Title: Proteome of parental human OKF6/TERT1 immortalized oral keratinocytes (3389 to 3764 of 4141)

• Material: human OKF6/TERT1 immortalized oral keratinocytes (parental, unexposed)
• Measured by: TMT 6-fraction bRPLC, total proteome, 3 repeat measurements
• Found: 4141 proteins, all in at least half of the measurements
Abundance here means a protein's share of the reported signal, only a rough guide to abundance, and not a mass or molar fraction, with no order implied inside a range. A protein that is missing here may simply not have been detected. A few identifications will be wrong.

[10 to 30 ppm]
• AACS Acetoacetyl-CoA synthetase
• ABCB7 Iron-sulfur clusters transporter ABCB7, mitochondrial
• ABRAXAS2 BRISC complex subunit Abraxas 2
• ACAA1 3-ketoacyl-CoA thiolase, peroxisomal
• ACAD11 Acyl-CoA dehydrogenase family member 11
• ACOX3 Peroxisomal acyl-coenzyme A oxidase 3
• ACSF3 Malonate--CoA ligase ACSF3, mitochondrial
• ADAM9 disintegrin and metalloproteinase domain-containing protein 9 isoform X1
• ADI1 Acireductone dioxygenase
• AFG2B ATPase family gene 2 protein homolog B
• AGTRAP type-1 angiotensin II receptor-associated protein isoform X1
• AKR1C2 Aldo-keto reductase family 1 member C2
• AKT1 RAC-alpha serine/threonine-protein kinase isoform X1
• ANKHD1 Ankyrin repeat and KH domain-containing protein 1
• ANKRD28 Serine/threonine-protein phosphatase 6 regulatory ankyrin repeat subunit A
• AP1G2 AP-1 complex subunit gamma-like 2 isoform X1
• APOO MICOS complex subunit MIC26 isoform X1
• APPL2 DCC-interacting protein 13-beta
• ARAF serine/threonine-protein kinase A-Raf isoform X1
• ARFGEF2 Brefeldin A-inhibited guanine nucleotide-exchange protein 2
• ARHGAP35 Rho GTPase-activating protein 35
• ARHGEF5 Rho guanine nucleotide exchange factor 5
• ARIH1 E3 ubiquitin-protein ligase ARIH1
• ARL6IP4 ADP-ribosylation factor-like protein 6-interacting protein 4
• ARMCX3 Armadillo repeat-containing X-linked protein 3
• ARMH3 Armadillo-like helical domain-containing protein 3
• ARMT1 Damage-control phosphatase ARMT1
• ASCC1 Activating signal cointegrator 1 complex subunit 1
• ASH2L set1/Ash2 histone methyltransferase complex subunit ASH2 isoform X1
• ASUN protein asunder homolog isoform X1
• ATAD2 ATPase family AAA domain-containing protein 2
• ATG4B cysteine protease ATG4B isoform X2
• ATL2 atlastin-2 isoform X1
• ATM Serine-protein kinase ATM
• BAG5 BAG family molecular chaperone regulator 5
• BDH1 D-beta-hydroxybutyrate dehydrogenase, mitochondrial isoform X1
• BDH2 3-hydroxybutyrate dehydrogenase type 2 isoform X1
• BMI1 Polycomb complex protein BMI-1
• BPTF nucleosome-remodeling factor subunit BPTF isoform X1
• BUD31 Protein BUD31 homolog
• C15orf40 UPF0235 protein C15orf40
• C1GALT1 glycoprotein-N-acetylgalactosamine 3-beta-galactosyltransferase 1 isoform X1
• CA13 Carbonic anhydrase 13
• CALCOCO2 Calcium-binding and coiled-coil domain-containing protein 2
• CAMKK2 calcium/calmodulin-dependent protein kinase kinase 2 isoform X1
• CARD10 Caspase recruitment domain-containing protein 10
• CASP8 Caspase-8
• CAV2 Caveolin-2
• CBFB Core-binding factor subunit beta
• CCDC134 Coiled-coil domain-containing protein 134
• CCDC88A girdin isoform X1
• CCZ1 Vacuolar fusion protein CCZ1 homolog
• CDC123 Translation initiation factor eIF2 assembly protein
• CDC40 Pre-mRNA-processing factor 17
• CDK7 Cyclin-dependent kinase 7
• CDV3 protein CDV3 homolog isoform X1
• CEP170B centrosomal protein of 170 kDa protein B isoform X1
• CEP97 Centrosomal protein of 97 kDa
• CHAF1B Chromatin assembly factor 1 subunit B
• CHCHD2 coiled-coil-helix-coiled-coil-helix domain-containing protein 2 precursor isoform 1
• CHD2 Chromodomain-helicase-DNA-binding protein 2
• CHRAC1 Chromatin accessibility complex protein 1
• CLCC1 Chloride channel CLIC-like protein 1
• CNBP CCHC-type zinc finger nucleic acid binding protein
• CNOT7 CCR4-NOT transcription complex subunit 7
• COMMD2 COMM domain-containing protein 2
• COMMD6 COMM domain-containing protein 6 isoform X1
• CRELD2 cysteine-rich with EGF-like domain protein 2 isoform X1
• CSNK1D casein kinase I isoform X1
• CSNK1E Casein kinase I isoform epsilon
• CYP2S1 Cytochrome P450 2S1
• CYTH2 cytohesin-2 isoform X1
• DAG1 Dystroglycan 1
• DDA1 DET1- and DDB1-associated protein 1
• DDX51 ATP-dependent RNA helicase DDX51
• DDX52 Probable ATP-dependent RNA helicase DDX52
• DEGS1 Sphingolipid delta(4)-desaturase DES1
• DENND10 DENN domain-containing protein 10
• DENND4C DENN domain-containing protein 4C isoform X1
• DHPS Deoxyhypusine synthase
• DHX57 Putative ATP-dependent RNA helicase DHX57
• DIABLO Diablo IAP-binding mitochondrial protein
• DNAJB12 dnaJ homolog subfamily B member 12 isoform X1
• DNAJB2 DnaJ homolog subfamily B member 2
• DNAJB4 DnaJ homolog subfamily B member 4
• DNAJC25 DnaJ homolog subfamily C member 25
• DPH5 Diphthine methyl ester synthase
• DRAP1 Dr1-associated corepressor
• DVL2 Segment polarity protein dishevelled homolog DVL-2
• ECE1 endothelin-converting enzyme 1 isoform X1
• EED Polycomb protein EED
• EGLN1 Egl nine homolog 1
• ELAC2 Zinc phosphodiesterase ELAC protein 2
• ELMOD2 ELMO domain-containing protein 2 isoform X1
• ELP5 Elongator complex protein 5
• EML3 echinoderm microtubule-associated protein-like 3 isoform X1
• ENO2 Gamma-enolase
• ENY2 Transcription and mRNA export factor ENY2
• EPN3 Epsin-3
• ERAL1 GTPase Era, mitochondrial
• ERBIN protein LAP2 isoform X1
• ERCC3 TFIIH basal transcription factor complex helicase XPB subunit isoform X1
• ERGIC2 Endoplasmic reticulum-Golgi intermediate compartment protein 2
• EXOSC3 Exosome complex component RRP40
• FAM65A protein FAM65A isoform X2
• FANCI Fanconi anemia group I protein
• FASTKD5 FAST kinase domain-containing protein 5, mitochondrial
• FBXL18 F-box/LRR-repeat protein 18
• FCHO2 F-BAR domain only protein 2
• FIS1 Mitochondrial fission 1 protein
• FKBP14 Peptidyl-prolyl cis-trans isomerase FKBP14
• FLAD1 FAD synthase
• FLYWCH2 FLYWCH family member 2
• FMNL3 formin-like protein 3 isoform X1
• FNBP4 Formin-binding protein 4
• FOXK2 Forkhead box protein K2
• GABARAPL2 Gamma-aminobutyric acid receptor-associated protein-like 2
• GALT Galactose-1-phosphate uridylyltransferase
• GATC Glutamyl-tRNA(Gln) amidotransferase subunit C, mitochondrial
• GBP7 Guanylate-binding protein 7
• GET4 Golgi to ER traffic protein 4 homolog
• GIT2 ARF GTPase-activating protein GIT2
• GSTCD Glutathione S-transferase C-terminal domain-containing protein
• GSTP1 Glutathione S-transferase P
• GSTZ1 Maleylacetoacetate isomerase
• GTF2E1 General transcription factor IIE subunit 1
• GTPBP10 GTP-binding protein 10
• HDDC2 5'-deoxynucleotidase HDDC2
• HEATR5B HEAT repeat-containing protein 5B
• HEATR6 HEAT repeat-containing protein 6
• HERC5 E3 ISG15--protein ligase HERC5 isoform X1
• HLA-F HLA class I histocompatibility antigen, alpha chain F
• HLTF helicase-like transcription factor isoform X1
• HNRNPCL3 heterogeneous nuclear ribonucleoprotein C-like 3
• HS1BP3 HCLS1-binding protein 3 isoform X1
• HTATIP2 Protein HTATIP2
• HTRA2 Serine protease HTRA2, mitochondrial
• IFITM3 Interferon-induced transmembrane protein 3
• IFT74 Intraflagellar transport protein 74 homolog
• IGBP1 Immunoglobulin-binding protein 1
• INCENP inner centromere protein isoform X1
• INPP1 Inositol polyphosphate 1-phosphatase
• IPO8 Importin-8
• IRF2BPL Probable E3 ubiquitin-protein ligase IRF2BPL
• ISOC2 Isochorismatase domain-containing protein 2
• ITPRID2 Protein ITPRID2
• JUND Transcription factor JunD
• KCMF1 E3 ubiquitin-protein ligase KCMF1 isoform X2
• KDM3B Lysine-specific demethylase 3B
• KIAA1143 Uncharacterized protein KIAA1143
• KIF4A Chromosome-associated kinesin KIF4A
• KNOP1 lysine-rich nucleolar protein 1 isoform X1
• KPNA4 Importin subunit alpha-3
• KYAT1 kynurenine--oxoglutarate transaminase 1 isoform X1
• LAMP2 Lysosome-associated membrane glycoprotein 2
• LDLRAP1 Low density lipoprotein receptor adapter protein 1
• LRRC20 Leucine-rich repeat-containing protein 20
• LRSAM1 E3 ubiquitin-protein ligase LRSAM1
• MAEA E3 ubiquitin-protein transferase MAEA
• MAN2B1 lysosomal alpha-mannosidase isoform X1
• MANBA Beta-mannosidase
• MAP2K3 Dual specificity mitogen-activated protein kinase kinase 3
• MAP2K4 Dual specificity mitogen-activated protein kinase kinase 4
• MAP4K5 Mitogen-activated protein kinase kinase kinase kinase 5
• MAP7D3 MAP7 domain-containing protein 3
• MECP2 Methyl-CpG-binding protein 2
• MED20 Mediator of RNA polymerase II transcription subunit 20
• METTL13 eEF1A lysine and N-terminal methyltransferase
• MICAL2 protein-methionine sulfoxide oxidase MICAL2 isoform X1
• MICALL2 MICAL-like protein 2 isoform X1
• MICU2 Calcium uptake protein 2, mitochondrial
• MINDY3 Ubiquitin carboxyl-terminal hydrolase MINDY-3
• MKLN1 Muskelin
• MMGT1 ER membrane protein complex subunit 5
• MOSPD2 Motile sperm domain-containing protein 2
• MPHOSPH8 M-phase phosphoprotein 8 isoform X1
• MRPL21 Large ribosomal subunit protein bL21m
• MRPL57 Large ribosomal subunit protein mL63
• MRPS18B Small ribosomal subunit protein mS40
• MRPS21 Small ribosomal subunit protein bS21m
• MRPS30 Large ribosomal subunit protein mL65
• MSH3 DNA mismatch repair protein Msh3
• MSI2 RNA-binding protein Musashi homolog 2 isoform X1
• MSMO1 Methylsterol monooxygenase 1
• MTX2 Metaxin-2
• MTX3 Metaxin-3
• MZT2A Mitotic-spindle organizing protein 2A
• N4BP1 NEDD4-binding protein 1
• NAA20 N-alpha-acetyltransferase 20
• NAA30 N-alpha-acetyltransferase 30
• NADK2 NAD kinase 2, mitochondrial isoform X1
• NAXD ATP-dependent (S)-NAD(P)H-hydrate dehydratase
• NCKIPSD NCK-interacting protein with SH3 domain isoform X1
• NDUFAF1 Complex I intermediate-associated protein 30, mitochondrial
• NELFCD Negative elongation factor C/D
• NFATC2IP NFATC2-interacting protein
• NRP2 Neuropilin-2
• NT5DC2 5'-nucleotidase domain-containing protein 2
• NUDT4 Diphosphoinositol polyphosphate phosphohydrolase 2
• NUP43 Nucleoporin Nup43
• ODF2 outer dense fiber protein 2 isoform X1
• OGFR Opioid growth factor receptor
• ORC4 Origin recognition complex subunit 4
• PAXX Protein PAXX
• PCF11 pre-mRNA cleavage complex 2 protein Pcf11 isoform X1
• PDCL Phosducin-like protein
• PDE12 2',5'-phosphodiesterase 12
• PDE4DIP myomegalin isoform X1
• PDLIM3 PDZ and LIM domain protein 3
• PDP1 pyruvate dehyrogenase phosphatase catalytic subunit 1 isoform X1
• PFKFB2 6-phosphofructo-2-kinase/fructose-2,6-bisphosphatase 2
• PHF14 PHD finger protein 14 isoform X1
• PHF3 PHD finger protein 3 isoform X1
• PHKB Phosphorylase b kinase regulatory subunit beta
• PIGK GPI-anchor transamidase
• PIK3CB Phosphatidylinositol 4,5-bisphosphate 3-kinase catalytic subunit beta isoform
• PIK3R1 Phosphatidylinositol 3-kinase regulatory subunit alpha
• PITHD1 PITH domain-containing protein 1
• PLCH2 1-phosphatidylinositol 4,5-bisphosphate phosphodiesterase eta-2 isoform X1
• PLEKHO2 Pleckstrin homology domain-containing family O member 2
• POFUT2 GDP-fucose protein O-fucosyltransferase 2 isoform X1
• POGLUT3 Protein O-glucosyltransferase 3
• POLR1F DNA-directed RNA polymerase I subunit RPA43
• POLR2H DNA-directed RNA polymerases I, II, and III subunit RPABC3
• POLR2L DNA-directed RNA polymerases I, II, and III subunit RPABC5
• POLRMT DNA-directed RNA polymerase, mitochondrial isoform X1
• POP1 Ribonucleases P/MRP protein subunit POP1
• POTEI POTE ankyrin domain family member I isoform X1
• PPIL3 Peptidyl-prolyl cis-trans isomerase-like 3
• PPOX protoporphyrinogen oxidase isoform X1
• PPP1R8 Nuclear inhibitor of protein phosphatase 1
• PPP2CB Serine/threonine-protein phosphatase 2A catalytic subunit beta isoform
• PPP2R1B Serine/threonine-protein phosphatase 2A 65 kDa regulatory subunit A beta isoform
• PRKCD protein kinase C delta type isoform X2
• PRKCI Protein kinase C iota type
• PRPF38A pre-mRNA-splicing factor 38A isoform X1
• PRPF38B Pre-mRNA-splicing factor 38B
• PRPSAP2 phosphoribosyl pyrophosphate synthase-associated protein 2 isoform X2
• PRRC2A Protein PRRC2A
• PSMD4 26S proteasome non-ATPase regulatory subunit 4
• PTPN14 Tyrosine-protein phosphatase non-receptor type 14
• PTPRK Receptor-type tyrosine-protein phosphatase kappa
• PUDP Pseudouridine-5'-phosphatase
• PWP1 Periodic tryptophan protein 1 homolog
• QRICH1 Transcriptional regulator QRICH1
• QTRT1 Queuine tRNA-ribosyltransferase catalytic subunit 1
• RAB11FIP1 Rab11 family-interacting protein 1
• RAB27A Ras-related protein Rab-27A
• RAB43 Ras-related protein Rab-43
• RAB5A Ras-related protein Rab-5A
• RAB6A Ras-related protein Rab-6A
• RABEPK rab9 effector protein with kelch motifs isoform X1
• RALGAPB ral GTPase-activating protein subunit beta isoform X1
• RAP1A Ras-related protein Rap-1A
• RARS2 probable arginine--tRNA ligase, mitochondrial isoform X1
• RAVER1 Ribonucleoprotein PTB-binding 1
• RBCK1 ranBP-type and C3HC4-type zinc finger-containing protein 1 isoform X1
• RBM6 RNA-binding protein 6
• RBMS2 RNA-binding motif, single-stranded-interacting protein 2 isoform X1
• RCL1 RNA 3'-terminal phosphate cyclase-like protein
• RFT1 Man(5)GlcNAc(2)-PP-dolichol translocation protein RFT1
• RING1 E3 ubiquitin-protein ligase RING1
• RIOK2 Serine/threonine-protein kinase RIO2
• RMND5A E3 ubiquitin-protein transferase RMND5A
• RNF14 E3 ubiquitin-protein ligase RNF14
• RPRD2 Regulation of nuclear pre-mRNA domain-containing protein 2
• RPUSD2 Pseudouridylate synthase RPUSD2
• SAMD9L Sterile alpha motif domain-containing protein 9-like
• SCAF1 splicing factor, arginine/serine-rich 19 isoform X1
• SCFD2 Sec1 family domain-containing protein 2
• SCYL1 N-terminal kinase-like protein isoform X1
• SDC1 syndecan-1 isoform X1
• SEPT6 septin-6 isoform X1
• SHOC2 Leucine-rich repeat protein SHOC-2
• SLC12A9 Solute carrier family 12 member 9
• SLC20A2 Sodium-dependent phosphate transporter 2
• SLC25A10 Mitochondrial dicarboxylate carrier
• SLC25A46 Mitochondrial outer membrane protein SLC25A46
• SLC2A6 Solute carrier family 2, facilitated glucose transporter member 6
• SMAD3 Mothers against decapentaplegic homolog 3
• SMARCA1 probable global transcription activator SNF2L1 isoform d
• SMARCB1 SWI/SNF-related matrix-associated actin-dependent regulator of chromatin subfamily B member 1 isoform X1
• SMC6 structural maintenance of chromosomes protein 6 isoform X1
• SMG1 serine/threonine-protein kinase SMG1 isoform X1
• SMN1 Survival motor neuron protein
• SNX17 Sorting nexin-17
• SNX33 Sorting nexin-33
• SNX7 Sorting nexin-7
• SNX8 Sorting nexin-8
• SRSF4 Serine/arginine-rich splicing factor 4
• SSNA1 Microtubule nucleation factor SSNA1
• STAP2 Signal-transducing adaptor protein 2
• STK3 serine/threonine-protein kinase 3 isoform X1
• STRIP1 Striatin-interacting protein 1
• SUGP1 SURP and G-patch domain-containing protein 1
• SUPV3L1 ATP-dependent RNA helicase SUPV3L1, mitochondrial
• SYNE2 nesprin-2 isoform X1
• SYNJ2 Synaptojanin-2
• SZRD1 SUZ RNA-binding domain-containing
• TAB1 TGF-beta-activated kinase 1 and MAP3K7-binding protein 1
• TAGLN Transgelin
• TANC1 protein TANC1 isoform X2
• TBC1D13 TBC1 domain family member 13
• TBC1D2B TBC1 domain family member 2B
• TCEAL5 Transcription elongation factor A protein-like 5
• TEP1 Telomerase protein component 1
• TFCP2 Alpha-globin transcription factor CP2
• TFIP11 Tuftelin-interacting protein 11
• THADA tRNA (32-2'-O)-methyltransferase regulator THADA
• THEM6 Protein THEM6
• THG1L Probable tRNA(His) guanylyltransferase
• THOC1 THO complex subunit 1 isoform X1
• TIA1 Cytotoxic granule associated RNA binding protein TIA1
• TINAGL1 Tubulointerstitial nephritis antigen-like
• TJAP1 Tight junction-associated protein 1
• TLR2 Toll-like receptor 2
• TMEM11 Transmembrane protein 11, mitochondrial
• TMEM165 Putative divalent cation/proton antiporter TMEM165
• TMEM192 Transmembrane protein 192
• TMEM223 Transmembrane protein 223
• TPM1 tropomyosin alpha-1 chain isoform X17
• TPM2 tropomyosin beta chain isoform Tpm2.3
• TPRKB EKC/KEOPS complex subunit TPRKB
• TRAPPC9 Trafficking protein particle complex subunit 9
• TRIM16 Tripartite motif-containing protein 16
• TRIM26 Tripartite motif-containing protein 26
• TRIM33 E3 ubiquitin-protein ligase TRIM33 isoform X1
• TRIM56 E3 ubiquitin-protein ligase TRIM56
• TRIO Triple functional domain protein
• TRIOBP TRIO and F-actin-binding protein
• TRMT11 tRNA (guanine(10)-N(2))-methyltransferase TRMT11
• TRUB1 Pseudouridylate synthase TRUB1
• TSTD1 Thiosulfate:glutathione sulfurtransferase
• TTI2 TELO2-interacting protein 2
• TUBGCP4 Gamma-tubulin complex component 4
• UBE3A Ubiquitin-protein ligase E3A
• UBFD1 Ubiquitin domain-containing protein UBFD1
• UBL4A Ubiquitin-like protein 4A
• UBR1 E3 ubiquitin-protein ligase UBR1
• UCKL1 uridine-cytidine kinase-like 1 isoform X1
• UQCC1 ubiquinol-cytochrome-c reductase complex assembly factor 1 isoform X1
• UQCRH Cytochrome b-c1 complex subunit 6, mitochondrial
• URB2 Unhealthy ribosome biogenesis protein 2 homolog
• URI1 Unconventional prefoldin RPB5 interactor 1
• USP34 Ubiquitin carboxyl-terminal hydrolase 34
• USP4 Ubiquitin carboxyl-terminal hydrolase 4
• UTP25 U3 small nucleolar RNA-associated protein 25 homolog
• VAC14 Protein VAC14 homolog
• VAT1L Synaptic vesicle membrane protein VAT-1 homolog-like
• VPS13A Intermembrane lipid transfer protein VPS13A
• VPS13C Intermembrane lipid transfer protein VPS13C
• VPS26B Vacuolar protein sorting-associated protein 26B
• VPS35L VPS35 endosomal protein-sorting factor-like
• VPS37B vacuolar protein sorting-associated protein 37B isoform X1
• VPS39 vam6/Vps39-like protein isoform X1
• VPS50 Syndetin
• VPS53 Vacuolar protein sorting-associated protein 53 homolog
• VSNL1 Visinin-like protein 1
• WASHC2A WASH complex subunit 2A
• WASHC3 WASH complex subunit 3
• WIPI2 WD repeat domain phosphoinositide-interacting protein 2
• XXYLT1 Xyloside xylosyltransferase 1
• YIPF6 Protein YIPF6
• ZCCHC6 terminal uridylyltransferase 7 isoform X1
• ZDHHC5 Palmitoyltransferase ZDHHC5
• ZFYVE16 zinc finger FYVE domain-containing protein 16 isoform a
• ZFYVE9 Zinc finger FYVE domain-containing protein 9
• ZNF598 E3 ubiquitin-protein ligase ZNF598

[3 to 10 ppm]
• AMZ2 archaemetzincin-2 isoform X1
• ASMTL Probable bifunctional dTTP/UTP pyrophosphatase/methyltransferase protein
• COG8 Conserved oligomeric Golgi complex subunit 8
• EPN2 Epsin-2
• IMMT MICOS complex subunit MIC60
• KIFAP3 kinesin-associated protein 3 isoform X1
• MRC2 C-type mannose receptor 2
• TMSB4X Thymosin beta-4